== RH18 – DEAD-box ATP-dependent RNA helicase 18, Arabidopsis thaliana ==

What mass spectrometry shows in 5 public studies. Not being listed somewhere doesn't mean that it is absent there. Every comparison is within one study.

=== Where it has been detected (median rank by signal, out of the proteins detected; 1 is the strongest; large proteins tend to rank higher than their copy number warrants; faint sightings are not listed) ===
  root	no. 2900 of 4800 (1 study)

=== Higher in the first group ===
  imbibed (48 h) vs after-ripened seeds, monosomal fraction — seeds of Arabidopsis thaliana accession Col-0 — 4.4-fold (n=3)

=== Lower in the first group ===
  Cvi-0 vs Col-0, imbibed seeds, monosomal fraction — seeds of Arabidopsis thaliana accession Cvi-0 vs seeds of Arabidopsis thaliana accession Col-0 — 5.3-fold (n=3)
  nitrogen starvation vs control with nitrogen — Arabidopsis thaliana Col-0 plants — 12-fold (n=4)
  nitrogen starvation vs control with nitrogen, in atg5 knockout — Arabidopsis thaliana plants — quantified only in atg5 control (n=4)
  nitrogen starvation vs control with nitrogen, in atg7 knockout — Arabidopsis thaliana plants — 2.1-fold (n=4)

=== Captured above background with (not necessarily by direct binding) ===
  SR45-TurboID vs TurboID-YFP control — streptavidin pull-downs from 10-day-old Arabidopsis thaliana seedlings — quantified only in SR45-TurboID (n=3)
  histone H2B-TurboID pull-down vs nuclear TurboID-YFP control — biotin-labelled streptavidin pull-downs from transgenic Arabidopsis thaliana seedlings expressing nuclear TurboID-YFP — 3.5-fold (n=3)